== RAB43, RAB43, member RAS oncogene family in Sus scrofa ==

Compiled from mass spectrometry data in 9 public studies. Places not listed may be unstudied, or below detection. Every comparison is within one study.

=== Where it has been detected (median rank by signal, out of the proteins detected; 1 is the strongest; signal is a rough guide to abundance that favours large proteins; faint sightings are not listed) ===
  lung  rank 140 of 6100 (1 study)
  duodenum  rank 110 of 3500 (1 study)
  ileum  rank 350 of 3300 (1 study)
  distal colon  rank 360 of 3200 (1 study)
  stomach fundus  rank 320 of 2400 (1 study)
  stomach pylorus  rank 380 of 3000 (1 study)
  proximal colon  rank 410 of 3500 (1 study)
  jejunum  rank 900 of 3500 (1 study)
  cecum  rank 1600 of 3500 (1 study)
  liver  rank 2700 of 5600 (1 study)
  pancreatic ductal organoids  rank 3400 of 8300 (1 study)
  anterior pituitary cells  rank 3100 of 6400 (1 study)
  pancreas  rank 3500 of 6500 (2 studies, 3400 to 3700)
  endometrium  rank 3200 of 5100 (1 study)
  pituitary gland  rank 4400 of 6400 (1 study)